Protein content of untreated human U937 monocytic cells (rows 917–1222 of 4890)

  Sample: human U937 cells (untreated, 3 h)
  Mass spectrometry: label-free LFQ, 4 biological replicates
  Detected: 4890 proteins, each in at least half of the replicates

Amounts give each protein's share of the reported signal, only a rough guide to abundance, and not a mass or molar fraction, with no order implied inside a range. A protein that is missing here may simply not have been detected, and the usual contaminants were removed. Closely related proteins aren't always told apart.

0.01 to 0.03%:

  A0A096LPI6
  AARS2
  ABCF2
  ACAA2
  ACADM
  ACSL1
  ACTR1A
  ADGRE5
  ADI1
  ADISSP
  ADSL
  AIP
  ALDH16A1
  ALDH9A1
  ANXA4
  ANXA7
  AP2A1
  APRT
  ARF4
  ARHGAP17
  ARHGAP4
  ASAH1
  ASS1
  ATP1B3
  ATP2A2
  ATP5PO
  ATP6V1E1
  BAG6
  BOLA2
  BRIX1
  BTF3L4
  BZW1
  C9orf78
  CAB39
  CAPNS1
  CARS1
  CBFB
  CBR1
  CBX5
  CCAR1
  CCDC124
  CD99
  CELF2
  CEP170
  CHERP
  CHORDC1
  CIAPIN1
  CLIC4
  CLPX
  CLUH
  CMPK1
  CNPY2
  CNPY3
  COPE
  COPS2
  CORO7
  COTL1
  COX5A
  CRYBG1
  CSK
  CSTF2
  CTSA
  CTSC
  CTSZ
  CYC1
  DAZAP1
  DBNL
  DCTN1
  DCTN2
  DDX23
  DDX39A
  DDX6
  DIDO1
  DLST
  DNM1L
  DOCK2
  DPP3
  DYNLL1
  ECHS1
  ECPAS
  EDC4
  EIF1AX/EIF1AY
  EIF3D
  EIF3K
  EIF3M
  EIF4E
  ELOB
  ELOC
  ENSA
  ERH
  ETF1
  ETFB
  ETHE1
  EWSR1
  FAM107B
  FKBP3
  FUBP3
  GALNT2
  GEMIN5
  GFPT1
  GIGYF2
  GLG1
  GLOD4
  GNL3
  GPX1
  GRK2
  GRN
  GRWD1
  GSTK1
  GTF2F1
  GTF2F2
  GTPBP4
  HARS1
  HBS1L
  HDGFL2
  HIBCH
  HINT1
  HK1
  HM13
  HSP90AB2P
  HYPK
  IDE
  IFI16
  IMPDH1
  IPO9
  IQGAP2
  ITGA5
  ITGB1
  KCNAB2
  KIF11
  KIF4A
  LCP2
  LMAN2
  LPXN
  LRRC47
  LUC7L3
  MAP2K2
  MAPK1
  MBNL1
  MED23
  MESD
  METAP2
  MGST3
  MMS19
  MPHOSPH10
  MRPL13
  MRTO4
  MTCH2
  MTHFD1L
  MYCBP2
  MYDGF
  MYO18A
  MYO1F
  NAA10
  NANS
  NAP1L4
  NCKAP1L
  NDUFA13
  NDUFAB1
  NDUFAF7
  NDUFS3
  NIT2
  NKRF
  NMT1
  NOP14
  NRDC
  NSUN2
  NUP155
  NUP205
  NUP214
  NUP62
  NUP98
  OPA1
  OXSR1
  PABPN1
  PALM2AKAP2
  PDK1
  PEDS1-UBE2V1
  PEPD
  PES1
  PFDN2
  PFDN6
  PGLS
  PGM2
  PGRMC1
  PLA2G4A
  PLPBP
  PM20D2
  PMPCA
  POLD1
  POLR2B
  PPA2
  PPIH
  PPP6R1
  PREP
  PRKAR2A
  PRKCD
  PRMT5
  PSMB4
  PSMB6
  PSMD10
  PSMD14
  PSME3
  PXK
  RAB1A
  RAB27A
  RAB3GAP2
  RAB5C
  RAC2
  RAVER1
  RB1
  RBM26
  RBM28
  RBM4
  RECQL
  RHOG
  RNF40
  RO60
  ROCK2
  RPL35A
  RPL36
  RPS24
  RPS29
  RRM1
  RRP9
  RTRAF
  RUFY1
  S100P
  SACM1L
  SAP18
  SAR1A
  SART1
  SASH3
  SCAMP1
  SCAMP2
  SCAMP3
  SEC23B
  SEC61A1
  SEPTIN6
  SF1
  SF3B6
  SFXN1
  SGTA
  SH3KBP1
  SIRPA
  SLC16A3
  SMARCA4
  SMARCE1
  SNRPG/SNRPGP15
  SNU13
  SNW1
  SNX1
  SNX3
  SOD2
  SPN
  SPTBN4
  SRI
  SRP72
  SRP9
  SRSF10
  SRSF11
  SRSF6
  STAT1
  STAU1
  STK26
  STOML2
  SUB1
  SUCLG1
  SULT1A1/SULT1A2
  SUMO1
  SWAP70
  SYK
  TBCB
  TBL1XR1
  THOC2
  TIPRL
  TMED10
  TMEM33
  TMEM43
  TMEM63A
  TMSB10
  TNPO3
  TOMM40
  TRIM25
  TRIR
  TRMT10C
  TSR1
  TST
  TTC1
  TXLNA
  TXNDC12
  UBE2I
  UBE2K
  UBR4
  UBXN1
  UCHL5
  UNC13D
  UNC45A
  UQCRFS1/UQCRFS1P1
  VPS13C
  VPS4B
  VRK1
  WDR43
  WIPF1
  ZC3H4
  ZNF638